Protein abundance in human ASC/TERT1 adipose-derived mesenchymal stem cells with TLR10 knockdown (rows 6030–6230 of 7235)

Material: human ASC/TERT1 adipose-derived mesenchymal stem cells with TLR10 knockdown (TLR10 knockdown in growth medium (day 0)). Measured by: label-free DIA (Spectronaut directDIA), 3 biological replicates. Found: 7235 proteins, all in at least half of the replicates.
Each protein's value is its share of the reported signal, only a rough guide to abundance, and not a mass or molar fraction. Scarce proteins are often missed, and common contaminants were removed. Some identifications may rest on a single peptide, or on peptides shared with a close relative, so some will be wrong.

{"rank": 6030, "symbol": "APOBEC3G", "description": "DNA dC->dU-editing enzyme APOBEC-3G", "amount (ppm)": 4.7, "seen_in": "3/3"}
{"rank": 6031, "symbol": "FGFR1OP2", "description": "FGFR1 oncogene partner 2", "amount (ppm)": 4.7, "seen_in": "3/3"}
{"rank": 6032, "symbol": "ZSWIM8", "description": "Zinc finger SWIM domain-containing protein 8", "amount (ppm)": 4.7, "seen_in": "3/3"}
{"rank": 6033, "symbol": "CEP135", "description": "Centrosomal protein of 135 kDa", "amount (ppm)": 4.7, "seen_in": "2/3"}
{"rank": 6034, "symbol": "TRNAU1AP", "description": "tRNA selenocysteine 1-associated protein 1", "amount (ppm)": 4.7, "seen_in": "3/3"}
{"rank": 6035, "symbol": "LTBP3", "description": "Latent-transforming growth factor beta-binding protein 3", "amount (ppm)": 4.7, "seen_in": "3/3"}
{"rank": 6036, "symbol": "ALG8", "description": "Dolichyl pyrophosphate Glc1Man9GlcNAc2 alpha-1,3-glucosyltransferase", "amount (ppm)": 4.7, "seen_in": "2/3"}
{"rank": 6037, "symbol": "PYURF", "description": "Protein preY, mitochondrial", "amount (ppm)": 4.7, "seen_in": "3/3"}
{"rank": 6038, "symbol": "MUL1", "description": "Mitochondrial ubiquitin ligase activator of NFKB 1", "amount (ppm)": 4.7, "seen_in": "3/3"}
{"rank": 6039, "symbol": "AOX1", "description": "Aldehyde oxidase", "amount (ppm)": 4.7, "seen_in": "3/3"}
{"rank": 6040, "symbol": "DYNC2H1", "description": "Cytoplasmic dynein 2 heavy chain 1", "amount (ppm)": 4.7, "seen_in": "3/3"}
{"rank": 6041, "symbol": "MEN1", "description": "Menin", "amount (ppm)": 4.7, "seen_in": "3/3"}
{"rank": 6042, "symbol": "UPP1", "description": "Uridine phosphorylase 1", "amount (ppm)": 4.7, "seen_in": "3/3"}
{"rank": 6043, "symbol": "LAYN", "description": "Layilin", "amount (ppm)": 4.7, "seen_in": "2/3"}
{"rank": 6044, "symbol": "AKAP1", "description": "A-kinase anchor protein 1, mitochondrial", "amount (ppm)": 4.6, "seen_in": "3/3"}
{"rank": 6045, "symbol": "TUT1", "description": "Speckle targeted PIP5K1A-regulated poly(A) polymerase", "amount (ppm)": 4.6, "seen_in": "3/3"}
{"rank": 6046, "symbol": "SBF1", "description": "Myotubularin-related protein 5", "amount (ppm)": 4.6, "seen_in": "3/3"}
{"rank": 6047, "symbol": "DIPK2A", "description": "Divergent protein kinase domain 2A", "amount (ppm)": 4.6, "seen_in": "2/3"}
{"rank": 6048, "symbol": "CIT", "description": "Citron Rho-interacting kinase", "amount (ppm)": 4.6, "seen_in": "3/3"}
{"rank": 6049, "symbol": "CLCNKB", "description": "Chloride channel protein ClC-Kb", "amount (ppm)": 4.6, "seen_in": "3/3"}
{"rank": 6050, "symbol": "TMEM222", "description": "Transmembrane protein 222", "amount (ppm)": 4.6, "seen_in": "3/3"}
{"rank": 6051, "symbol": "PHF20L1", "description": "PHD finger protein 20-like protein 1", "amount (ppm)": 4.6, "seen_in": "3/3"}
{"rank": 6052, "symbol": "DOC2B", "description": "Double C2-like domain-containing protein beta", "amount (ppm)": 4.6, "seen_in": "3/3"}
{"rank": 6053, "symbol": "HEATR6", "description": "HEAT repeat-containing protein 6", "amount (ppm)": 4.6, "seen_in": "3/3"}
{"rank": 6054, "symbol": "ACTR5", "description": "Actin-related protein 5", "amount (ppm)": 4.6, "seen_in": "3/3"}
{"rank": 6055, "symbol": "FCHSD1", "description": "F-BAR and double SH3 domains protein 1", "amount (ppm)": 4.6, "seen_in": "3/3"}
{"rank": 6056, "symbol": "EPB41L5", "description": "Band 4.1-like protein 5", "amount (ppm)": 4.6, "seen_in": "3/3"}
{"rank": 6057, "symbol": "FLYWCH1", "description": "FLYWCH-type zinc finger-containing protein 1", "amount (ppm)": 4.6, "seen_in": "2/3"}
{"rank": 6058, "symbol": "PTPRE", "description": "Receptor-type tyrosine-protein phosphatase epsilon", "amount (ppm)": 4.6, "seen_in": "3/3"}
{"rank": 6059, "symbol": "SESN3", "description": "Sestrin-3", "amount (ppm)": 4.6, "seen_in": "3/3"}
{"rank": 6060, "symbol": "TMEM147", "description": "BOS complex subunit TMEM147", "amount (ppm)": 4.6, "seen_in": "3/3"}
{"rank": 6061, "symbol": "IL1RL1", "description": "Interleukin-1 receptor-like 1", "amount (ppm)": 4.6, "seen_in": "3/3"}
{"rank": 6062, "symbol": "NDUFA11", "description": "NADH dehydrogenase [ubiquinone] 1 alpha subcomplex subunit 11", "amount (ppm)": 4.6, "seen_in": "3/3"}
{"rank": 6063, "symbol": "SELENBP1", "description": "Methanethiol oxidase", "amount (ppm)": 4.6, "seen_in": "3/3"}
{"rank": 6064, "symbol": "OAS2", "description": "2'-5'-oligoadenylate synthase 2", "amount (ppm)": 4.6, "seen_in": "3/3"}
{"rank": 6065, "symbol": "ZCCHC9", "description": "Zinc finger CCHC domain-containing protein 9", "amount (ppm)": 4.6, "seen_in": "3/3"}
{"rank": 6066, "symbol": "GNG2", "description": "Guanine nucleotide-binding protein G(I)/G(S)/G(O) subunit gamma-2", "amount (ppm)": 4.6, "seen_in": "3/3"}
{"rank": 6067, "symbol": "MT-CO3", "description": "Cytochrome c oxidase subunit 3", "amount (ppm)": 4.6, "seen_in": "3/3"}
{"rank": 6068, "symbol": "C2orf76", "description": "UPF0538 protein C2orf76", "amount (ppm)": 4.6, "seen_in": "3/3"}
{"rank": 6069, "symbol": "SUOX", "description": "Sulfite oxidase, mitochondrial", "amount (ppm)": 4.6, "seen_in": "3/3"}
{"rank": 6070, "symbol": "DCP1B", "description": "mRNA-decapping enzyme 1B", "amount (ppm)": 4.6, "seen_in": "3/3"}
{"rank": 6071, "symbol": "RPAP2", "description": "Putative RNA polymerase II subunit B1 CTD phosphatase RPAP2", "amount (ppm)": 4.5, "seen_in": "3/3"}
{"rank": 6072, "symbol": "MED21", "description": "Mediator of RNA polymerase II transcription subunit 21", "amount (ppm)": 4.5, "seen_in": "3/3"}
{"rank": 6073, "symbol": "NSRP1", "description": "Nuclear speckle splicing regulatory protein 1", "amount (ppm)": 4.5, "seen_in": "3/3"}
{"rank": 6074, "symbol": "ANXA3", "description": "Annexin A3", "amount (ppm)": 4.5, "seen_in": "3/3"}
{"rank": 6075, "symbol": "PLXND1", "description": "Plexin-D1", "amount (ppm)": 4.5, "seen_in": "3/3"}
{"rank": 6076, "symbol": "MED11", "description": "Mediator of RNA polymerase II transcription subunit 11", "amount (ppm)": 4.5, "seen_in": "3/3"}
{"rank": 6077, "symbol": "PPL", "description": "Periplakin", "amount (ppm)": 4.5, "seen_in": "3/3"}
{"rank": 6078, "symbol": "URGCP", "description": "Up-regulator of cell proliferation", "amount (ppm)": 4.5, "seen_in": "3/3"}
{"rank": 6079, "symbol": "LAMA4", "description": "Laminin subunit alpha-4", "amount (ppm)": 4.5, "seen_in": "3/3"}
{"rank": 6080, "symbol": "IPO13", "description": "Importin-13", "amount (ppm)": 4.5, "seen_in": "3/3"}
{"rank": 6081, "symbol": "NR2F2", "description": "COUP transcription factor 2", "amount (ppm)": 4.5, "seen_in": "3/3"}
{"rank": 6082, "symbol": "AASDHPPT", "description": "L-aminoadipate-semialdehyde dehydrogenase-phosphopantetheinyl transferase", "amount (ppm)": 4.5, "seen_in": "3/3"}
{"rank": 6083, "symbol": "SRPX", "description": "Sushi repeat-containing protein SRPX", "amount (ppm)": 4.5, "seen_in": "3/3"}
{"rank": 6084, "symbol": "SCAF1", "description": "Splicing factor, arginine/serine-rich 19", "amount (ppm)": 4.5, "seen_in": "3/3"}
{"rank": 6085, "symbol": "CIBAR1", "description": "CBY1-interacting BAR domain-containing protein 1", "amount (ppm)": 4.5, "seen_in": "3/3"}
{"rank": 6086, "symbol": "FERRY3", "description": "Ferry endosomal RAB5 effector complex subunit 3", "amount (ppm)": 4.5, "seen_in": "3/3"}
{"rank": 6087, "symbol": "GPR87", "description": "G-protein coupled receptor 87", "amount (ppm)": 4.5, "seen_in": "3/3"}
{"rank": 6088, "symbol": "DZIP3", "description": "E3 ubiquitin-protein ligase DZIP3", "amount (ppm)": 4.5, "seen_in": "2/3"}
{"rank": 6089, "symbol": "HDAC5", "description": "Histone deacetylase 5", "amount (ppm)": 4.5, "seen_in": "3/3"}
{"rank": 6090, "symbol": "ACAD8", "description": "Isobutyryl-CoA dehydrogenase, mitochondrial", "amount (ppm)": 4.5, "seen_in": "3/3"}
{"rank": 6091, "symbol": "SLC35E1", "description": "Solute carrier family 35 member E1", "amount (ppm)": 4.5, "seen_in": "3/3"}
{"rank": 6092, "symbol": "ZBED1", "description": "E3 SUMO-protein ligase ZBED1", "amount (ppm)": 4.5, "seen_in": "3/3"}
{"rank": 6093, "symbol": "LARP6", "description": "La-related protein 6", "amount (ppm)": 4.5, "seen_in": "3/3"}
{"rank": 6094, "symbol": "ZNF532", "description": "Zinc finger protein 532", "amount (ppm)": 4.5, "seen_in": "3/3"}
{"rank": 6095, "symbol": "UCKL1", "description": "Uridine-cytidine kinase-like 1", "amount (ppm)": 4.5, "seen_in": "3/3"}
{"rank": 6096, "symbol": "FRMD4B", "description": "FERM domain-containing protein 4B", "amount (ppm)": 4.5, "seen_in": "3/3"}
{"rank": 6097, "symbol": "CDK13", "description": "Cyclin-dependent kinase 13", "amount (ppm)": 4.5, "seen_in": "3/3"}
{"rank": 6098, "symbol": "SAMD9", "description": "Sterile alpha motif domain-containing protein 9", "amount (ppm)": 4.5, "seen_in": "3/3"}
{"rank": 6099, "symbol": "NEB", "description": "Nebulin", "amount (ppm)": 4.5, "seen_in": "3/3"}
{"rank": 6100, "symbol": "RB1", "description": "Retinoblastoma-associated protein", "amount (ppm)": 4.5, "seen_in": "3/3"}
{"rank": 6101, "symbol": "HDAC8", "description": "Histone deacetylase 8", "amount (ppm)": 4.5, "seen_in": "3/3"}
{"rank": 6102, "symbol": "CETN3", "description": "Centrin-3", "amount (ppm)": 4.5, "seen_in": "3/3"}
{"rank": 6103, "symbol": "PRXL2B", "description": "Prostamide/prostaglandin F synthase", "amount (ppm)": 4.4, "seen_in": "3/3"}
{"rank": 6104, "symbol": "ZDHHC17", "description": "Palmitoyltransferase ZDHHC17", "amount (ppm)": 4.4, "seen_in": "3/3"}
{"rank": 6105, "symbol": "PIGG", "description": "GPI ethanolamine phosphate transferase 2, catalytic subunit", "amount (ppm)": 4.4, "seen_in": "3/3"}
{"rank": 6106, "symbol": "MGRN1", "description": "E3 ubiquitin-protein ligase MGRN1", "amount (ppm)": 4.4, "seen_in": "3/3"}
{"rank": 6107, "symbol": "DFFB", "description": "DNA fragmentation factor subunit beta", "amount (ppm)": 4.4, "seen_in": "3/3"}
{"rank": 6108, "symbol": "FSAF1", "description": "40S small subunit processome assembly factor 1", "amount (ppm)": 4.4, "seen_in": "3/3"}
{"rank": 6109, "symbol": "HOXA10", "description": "Homeobox protein Hox-A10", "amount (ppm)": 4.4, "seen_in": "3/3"}
{"rank": 6110, "symbol": "ST3GAL2", "description": "CMP-N-acetylneuraminate-beta-galactosamide-alpha-2,3-sialyltransferase 2", "amount (ppm)": 4.4, "seen_in": "3/3"}
{"rank": 6111, "symbol": "RAPGEF1", "description": "Rap guanine nucleotide exchange factor 1", "amount (ppm)": 4.4, "seen_in": "3/3"}
{"rank": 6112, "symbol": "SETDB1", "description": "Histone-lysine N-methyltransferase SETDB1", "amount (ppm)": 4.4, "seen_in": "3/3"}
{"rank": 6113, "symbol": "MAP2", "description": "Microtubule-associated protein 2", "amount (ppm)": 4.4, "seen_in": "3/3"}
{"rank": 6114, "symbol": "XPNPEP2", "description": "Xaa-Pro aminopeptidase 2", "amount (ppm)": 4.4, "seen_in": "3/3"}
{"rank": 6115, "symbol": "BAG1", "description": "BAG family molecular chaperone regulator 1", "amount (ppm)": 4.4, "seen_in": "3/3"}
{"rank": 6116, "symbol": "IRAK3", "description": "Interleukin-1 receptor-associated kinase 3", "amount (ppm)": 4.4, "seen_in": "3/3"}
{"rank": 6117, "symbol": "NEPRO", "description": "Nucleolus and neural progenitor protein", "amount (ppm)": 4.4, "seen_in": "3/3"}
{"rank": 6118, "symbol": "PDSS2", "description": "All trans-polyprenyl-diphosphate synthase PDSS2", "amount (ppm)": 4.4, "seen_in": "3/3"}
{"rank": 6119, "symbol": "WDFY3", "description": "WD repeat and FYVE domain-containing protein 3", "amount (ppm)": 4.4, "seen_in": "3/3"}
{"rank": 6120, "symbol": "MICU2", "description": "Calcium uptake protein 2, mitochondrial", "amount (ppm)": 4.4, "seen_in": "3/3"}
{"rank": 6121, "symbol": "BPIFB6", "description": "BPI fold-containing family B member 6", "amount (ppm)": 4.4, "seen_in": "2/3"}
{"rank": 6122, "symbol": "HSPB7", "description": "Heat shock protein beta-7", "amount (ppm)": 4.4, "seen_in": "3/3"}
{"rank": 6123, "symbol": "PET100", "description": "Protein PET100 homolog, mitochondrial", "amount (ppm)": 4.4, "seen_in": "3/3"}
{"rank": 6124, "symbol": "NSD3", "description": "Histone-lysine N-methyltransferase NSD3", "amount (ppm)": 4.4, "seen_in": "3/3"}
{"rank": 6125, "symbol": "FARS2", "description": "Phenylalanine--tRNA ligase, mitochondrial", "amount (ppm)": 4.4, "seen_in": "3/3"}
{"rank": 6126, "symbol": "MCM8", "description": "DNA helicase MCM8", "amount (ppm)": 4.4, "seen_in": "2/3"}
{"rank": 6127, "symbol": "HAUS3", "description": "HAUS augmin-like complex subunit 3", "amount (ppm)": 4.4, "seen_in": "3/3"}
{"rank": 6128, "symbol": "APTX", "description": "Aprataxin", "amount (ppm)": 4.4, "seen_in": "3/3"}
{"rank": 6129, "symbol": "CCDC9", "description": "Coiled-coil domain-containing protein 9", "amount (ppm)": 4.4, "seen_in": "3/3"}
{"rank": 6130, "symbol": "LEO1", "description": "RNA polymerase-associated protein LEO1", "amount (ppm)": 4.4, "seen_in": "3/3"}
{"rank": 6131, "symbol": "DLGAP4", "description": "Disks large-associated protein 4", "amount (ppm)": 4.4, "seen_in": "3/3"}
{"rank": 6132, "symbol": "MAGI1", "description": "Membrane-associated guanylate kinase, WW and PDZ domain-containing protein 1", "amount (ppm)": 4.4, "seen_in": "2/3"}
{"rank": 6133, "symbol": "MTM1", "description": "Myotubularin", "amount (ppm)": 4.4, "seen_in": "3/3"}
{"rank": 6134, "symbol": "L3MBTL3", "description": "Lethal(3)malignant brain tumor-like protein 3", "amount (ppm)": 4.4, "seen_in": "3/3"}
{"rank": 6135, "symbol": "KIAA0513", "description": "Uncharacterized protein KIAA0513", "amount (ppm)": 4.4, "seen_in": "3/3"}
{"rank": 6136, "symbol": "USP32", "description": "Ubiquitin carboxyl-terminal hydrolase 32", "amount (ppm)": 4.4, "seen_in": "3/3"}
{"rank": 6137, "symbol": "GID4", "description": "Glucose-induced degradation protein 4 homolog", "amount (ppm)": 4.4, "seen_in": "3/3"}
{"rank": 6138, "symbol": "TAF12", "description": "Transcription initiation factor TFIID subunit 12", "amount (ppm)": 4.4, "seen_in": "3/3"}
{"rank": 6139, "symbol": "VGLL3", "description": "Transcription cofactor vestigial-like protein 3", "amount (ppm)": 4.4, "seen_in": "3/3"}
{"rank": 6140, "symbol": "PLD2", "description": "Phospholipase D2", "amount (ppm)": 4.3, "seen_in": "3/3"}
{"rank": 6141, "symbol": "QPRT", "description": "Nicotinate-nucleotide pyrophosphorylase [carboxylating]", "amount (ppm)": 4.3, "seen_in": "3/3"}
{"rank": 6142, "symbol": "WDR41", "description": "WD repeat-containing protein 41", "amount (ppm)": 4.3, "seen_in": "3/3"}
{"rank": 6143, "symbol": "CDR2L", "description": "Cerebellar degeneration-related protein 2-like", "amount (ppm)": 4.3, "seen_in": "3/3"}
{"rank": 6144, "symbol": "MCC", "description": "Colorectal mutant cancer protein", "amount (ppm)": 4.3, "seen_in": "3/3"}
{"rank": 6145, "symbol": "CDK2AP1", "description": "Cyclin-dependent kinase 2-associated protein 1", "amount (ppm)": 4.3, "seen_in": "3/3"}
{"rank": 6146, "symbol": "SLC2A13", "description": "Proton myo-inositol cotransporter", "amount (ppm)": 4.3, "seen_in": "3/3"}
{"rank": 6147, "symbol": "CCP110", "description": "Centriolar coiled-coil protein of 110 kDa", "amount (ppm)": 4.3, "seen_in": "3/3"}
{"rank": 6148, "symbol": "DDX49", "description": "Probable ATP-dependent RNA helicase DDX49", "amount (ppm)": 4.3, "seen_in": "3/3"}
{"rank": 6149, "symbol": "CEP131", "description": "Centrosomal protein of 131 kDa", "amount (ppm)": 4.3, "seen_in": "3/3"}
{"rank": 6150, "symbol": "RAB11FIP1", "description": "Rab11 family-interacting protein 1", "amount (ppm)": 4.3, "seen_in": "3/3"}
{"rank": 6151, "symbol": "ZKSCAN1", "description": "Zinc finger protein with KRAB and SCAN domains 1", "amount (ppm)": 4.3, "seen_in": "3/3"}
{"rank": 6152, "symbol": "B4GALT4", "description": "Beta-1,4-galactosyltransferase 4", "amount (ppm)": 4.3, "seen_in": "3/3"}
{"rank": 6153, "symbol": "SYT11", "description": "Synaptotagmin-11", "amount (ppm)": 4.3, "seen_in": "3/3"}
{"rank": 6154, "symbol": "CHML", "description": "Rab proteins geranylgeranyltransferase component A 2", "amount (ppm)": 4.3, "seen_in": "3/3"}
{"rank": 6155, "symbol": "DSP", "description": "Desmoplakin", "amount (ppm)": 4.3, "seen_in": "3/3"}
{"rank": 6156, "symbol": "CYGB", "description": "Cytoglobin", "amount (ppm)": 4.3, "seen_in": "3/3"}
{"rank": 6157, "symbol": "DOCK9", "description": "Dedicator of cytokinesis protein 9", "amount (ppm)": 4.3, "seen_in": "3/3"}
{"rank": 6158, "symbol": "TAF2", "description": "Transcription initiation factor TFIID subunit 2", "amount (ppm)": 4.3, "seen_in": "3/3"}
{"rank": 6159, "symbol": "EEF2K", "description": "Eukaryotic elongation factor 2 kinase", "amount (ppm)": 4.3, "seen_in": "3/3"}
{"rank": 6160, "symbol": "DENND5A", "description": "DENN domain-containing protein 5A", "amount (ppm)": 4.3, "seen_in": "3/3"}
{"rank": 6161, "symbol": "SLC25A19", "description": "Mitochondrial thiamine pyrophosphate carrier", "amount (ppm)": 4.3, "seen_in": "3/3"}
{"rank": 6162, "symbol": "ARL5A", "description": "ADP-ribosylation factor-like protein 5A", "amount (ppm)": 4.3, "seen_in": "3/3"}
{"rank": 6163, "symbol": "USP34", "description": "Ubiquitin carboxyl-terminal hydrolase 34", "amount (ppm)": 4.3, "seen_in": "3/3"}
{"rank": 6164, "symbol": "SMARCD2", "description": "SWI/SNF-related matrix-associated actin-dependent regulator of chromatin subfamily D member 2", "amount (ppm)": 4.2, "seen_in": "3/3"}
{"rank": 6165, "symbol": "PRKCE", "description": "Protein kinase C epsilon type", "amount (ppm)": 4.2, "seen_in": "3/3"}
{"rank": 6166, "symbol": "PPP1R37", "description": "Protein phosphatase 1 regulatory subunit 37", "amount (ppm)": 4.2, "seen_in": "3/3"}
{"rank": 6167, "symbol": "DOLPP1", "description": "Dolichyldiphosphatase 1", "amount (ppm)": 4.2, "seen_in": "3/3"}
{"rank": 6168, "symbol": "JMJD6", "description": "Bifunctional arginine demethylase and lysyl-hydroxylase JMJD6", "amount (ppm)": 4.2, "seen_in": "3/3"}
{"rank": 6169, "symbol": "SSNA1", "description": "Microtubule nucleation factor SSNA1", "amount (ppm)": 4.2, "seen_in": "3/3"}
{"rank": 6170, "symbol": "LMF1", "description": "Lipase maturation factor 1", "amount (ppm)": 4.2, "seen_in": "3/3"}
{"rank": 6171, "symbol": "ZC3H6", "description": "Zinc finger CCCH domain-containing protein 6", "amount (ppm)": 4.2, "seen_in": "3/3"}
{"rank": 6172, "symbol": "PDZD8", "description": "PDZ domain-containing protein 8", "amount (ppm)": 4.2, "seen_in": "3/3"}
{"rank": 6173, "symbol": "TTC28", "description": "Tetratricopeptide repeat protein 28", "amount (ppm)": 4.2, "seen_in": "3/3"}
{"rank": 6174, "symbol": "MFSD10", "description": "Major facilitator superfamily domain-containing protein 10", "amount (ppm)": 4.2, "seen_in": "3/3"}
{"rank": 6175, "symbol": "CCDC92", "description": "Coiled-coil domain-containing protein 92", "amount (ppm)": 4.2, "seen_in": "3/3"}
{"rank": 6176, "symbol": "TMEM9B", "description": "Transmembrane protein 9B", "amount (ppm)": 4.2, "seen_in": "3/3"}
{"rank": 6177, "symbol": "ANAPC5", "description": "Anaphase-promoting complex subunit 5", "amount (ppm)": 4.2, "seen_in": "3/3"}
{"rank": 6178, "symbol": "DHFR2", "description": "Dihydrofolate reductase 2, mitochondrial", "amount (ppm)": 4.2, "seen_in": "3/3"}
{"rank": 6179, "symbol": "GSTCD", "description": "Glutathione S-transferase C-terminal domain-containing protein", "amount (ppm)": 4.2, "seen_in": "3/3"}
{"rank": 6180, "symbol": "ZNHIT3", "description": "Zinc finger HIT domain-containing protein 3", "amount (ppm)": 4.2, "seen_in": "3/3"}
{"rank": 6181, "symbol": "KIF7", "description": "Kinesin-like protein KIF7", "amount (ppm)": 4.2, "seen_in": "3/3"}
{"rank": 6182, "symbol": "BRAP", "description": "BRCA1-associated protein", "amount (ppm)": 4.2, "seen_in": "3/3"}
{"rank": 6183, "symbol": "SLC20A1", "description": "Sodium-dependent phosphate transporter 1", "amount (ppm)": 4.2, "seen_in": "3/3"}
{"rank": 6184, "symbol": "CARD6", "description": "Caspase recruitment domain-containing protein 6", "amount (ppm)": 4.2, "seen_in": "3/3"}
{"rank": 6185, "symbol": "TNIP1", "description": "TNFAIP3-interacting protein 1", "amount (ppm)": 4.2, "seen_in": "3/3"}
{"rank": 6186, "symbol": "MZT1", "description": "Mitotic-spindle organizing protein 1", "amount (ppm)": 4.2, "seen_in": "3/3"}
{"rank": 6187, "symbol": "ZGPAT", "description": "Zinc finger CCCH-type with G patch domain-containing protein", "amount (ppm)": 4.2, "seen_in": "3/3"}
{"rank": 6188, "symbol": "MSANTD2", "description": "Myb/SANT-like DNA-binding domain-containing protein 2", "amount (ppm)": 4.2, "seen_in": "3/3"}
{"rank": 6189, "symbol": "INTS7", "description": "Integrator complex subunit 7", "amount (ppm)": 4.2, "seen_in": "3/3"}
{"rank": 6190, "symbol": "ATP1B1", "description": "Sodium/potassium-transporting ATPase subunit beta-1", "amount (ppm)": 4.2, "seen_in": "3/3"}
{"rank": 6191, "symbol": "TENT4B", "description": "Terminal nucleotidyltransferase 4B", "amount (ppm)": 4.2, "seen_in": "3/3"}
{"rank": 6192, "symbol": "TRMT2A", "description": "tRNA (uracil-5-)-methyltransferase homolog A", "amount (ppm)": 4.2, "seen_in": "3/3"}
{"rank": 6193, "symbol": "RPP14", "description": "Ribonuclease P protein subunit p14", "amount (ppm)": 4.1, "seen_in": "3/3"}
{"rank": 6194, "symbol": "NCAPG", "description": "Condensin complex subunit 3", "amount (ppm)": 4.1, "seen_in": "3/3"}
{"rank": 6195, "symbol": "KCTD3", "description": "BTB/POZ domain-containing protein KCTD3", "amount (ppm)": 4.1, "seen_in": "3/3"}
{"rank": 6196, "symbol": "VOPP1", "description": "WW domain binding protein VOPP1", "amount (ppm)": 4.1, "seen_in": "3/3"}
{"rank": 6197, "symbol": "MAOA", "description": "Amine oxidase [flavin-containing] A", "amount (ppm)": 4.1, "seen_in": "2/3"}
{"rank": 6198, "symbol": "CTDP1", "description": "RNA polymerase II subunit A C-terminal domain phosphatase", "amount (ppm)": 4.1, "seen_in": "3/3"}
{"rank": 6199, "symbol": "MAP3K5", "description": "Mitogen-activated protein kinase kinase kinase 5", "amount (ppm)": 4.1, "seen_in": "3/3"}
{"rank": 6200, "symbol": "TELO2", "description": "Telomere length regulation protein TEL2 homolog", "amount (ppm)": 4.1, "seen_in": "3/3"}
{"rank": 6201, "symbol": "SCML2", "description": "Sex comb on midleg-like protein 2", "amount (ppm)": 4.1, "seen_in": "3/3"}
{"rank": 6202, "symbol": "CTSH", "description": "Pro-cathepsin H", "amount (ppm)": 4.1, "seen_in": "3/3"}
{"rank": 6203, "symbol": "ZHX3", "description": "Zinc fingers and homeoboxes protein 3", "amount (ppm)": 4.1, "seen_in": "3/3"}
{"rank": 6204, "symbol": "TOP3B", "description": "DNA topoisomerase 3-beta-1", "amount (ppm)": 4.1, "seen_in": "3/3"}
{"rank": 6205, "symbol": "SCAP", "description": "Sterol regulatory element-binding protein cleavage-activating protein", "amount (ppm)": 4.1, "seen_in": "3/3"}
{"rank": 6206, "symbol": "RASAL2", "description": "Ras GTPase-activating protein nGAP", "amount (ppm)": 4.1, "seen_in": "3/3"}
{"rank": 6207, "symbol": "RFX5", "description": "DNA-binding protein RFX5", "amount (ppm)": 4.1, "seen_in": "3/3"}
{"rank": 6208, "symbol": "BTBD2/BTBD1", "description": "BTB/POZ domain-containing protein 2", "amount (ppm)": 4.1, "seen_in": "3/3"}
{"rank": 6209, "symbol": "ZNF346", "description": "Zinc finger protein 346", "amount (ppm)": 4.1, "seen_in": "3/3"}
{"rank": 6210, "symbol": "CCNYL1", "description": "Cyclin-Y-like protein 1", "amount (ppm)": 4.1, "seen_in": "3/3"}
{"rank": 6211, "symbol": "FKRP", "description": "Ribitol 5-phosphate transferase FKRP", "amount (ppm)": 4.1, "seen_in": "2/3"}
{"rank": 6212, "symbol": "FCGRT", "description": "IgG receptor FcRn large subunit p51", "amount (ppm)": 4.1, "seen_in": "3/3"}
{"rank": 6213, "symbol": "LCP1", "description": "Plastin-2", "amount (ppm)": 4.1, "seen_in": "3/3"}
{"rank": 6214, "symbol": "ERCC6", "description": "DNA excision repair protein ERCC-6", "amount (ppm)": 4.1, "seen_in": "3/3"}
{"rank": 6215, "symbol": "FILIP1L", "description": "Filamin A-interacting protein 1-like", "amount (ppm)": 4.1, "seen_in": "3/3"}
{"rank": 6216, "symbol": "POLG", "description": "DNA polymerase subunit gamma-1", "amount (ppm)": 4.1, "seen_in": "3/3"}
{"rank": 6217, "symbol": "UBN1", "description": "Ubinuclein-1", "amount (ppm)": 4.1, "seen_in": "3/3"}
{"rank": 6218, "symbol": "INPP5K", "description": "Inositol polyphosphate 5-phosphatase K", "amount (ppm)": 4.1, "seen_in": "3/3"}
{"rank": 6219, "symbol": "NFIL3", "description": "Nuclear factor interleukin-3-regulated protein", "amount (ppm)": 4.1, "seen_in": "3/3"}
{"rank": 6220, "symbol": "CLK3", "description": "Dual specificity protein kinase CLK3", "amount (ppm)": 4.1, "seen_in": "3/3"}
{"rank": 6221, "symbol": "LACC1", "description": "Purine nucleoside phosphorylase LACC1", "amount (ppm)": 4.1, "seen_in": "3/3"}
{"rank": 6222, "symbol": "LOXL3", "description": "Lysyl oxidase homolog 3", "amount (ppm)": 4.1, "seen_in": "3/3"}
{"rank": 6223, "symbol": "INTS14", "description": "Integrator complex subunit 14", "amount (ppm)": 4, "seen_in": "3/3"}
{"rank": 6224, "symbol": "DDX28", "description": "Probable ATP-dependent RNA helicase DDX28", "amount (ppm)": 4, "seen_in": "3/3"}
{"rank": 6225, "symbol": "MED29", "description": "Mediator of RNA polymerase II transcription subunit 29", "amount (ppm)": 4, "seen_in": "3/3"}
{"rank": 6226, "symbol": "NDST1", "description": "Bifunctional heparan sulfate N-deacetylase/N-sulfotransferase 1", "amount (ppm)": 4, "seen_in": "3/3"}
{"rank": 6227, "symbol": "IFFO1/IFFO2", "description": "Non-homologous end joining factor IFFO1", "amount (ppm)": 4, "seen_in": "3/3"}
{"rank": 6228, "symbol": "ANKRD52", "description": "Serine/threonine-protein phosphatase 6 regulatory ankyrin repeat subunit C", "amount (ppm)": 4, "seen_in": "3/3"}
{"rank": 6229, "symbol": "PARP14", "description": "Protein mono-ADP-ribosyltransferase PARP14", "amount (ppm)": 4, "seen_in": "3/3"}
{"rank": 6230, "symbol": "ARID4B", "description": "AT-rich interactive domain-containing protein 4B", "amount (ppm)": 4, "seen_in": "3/3"}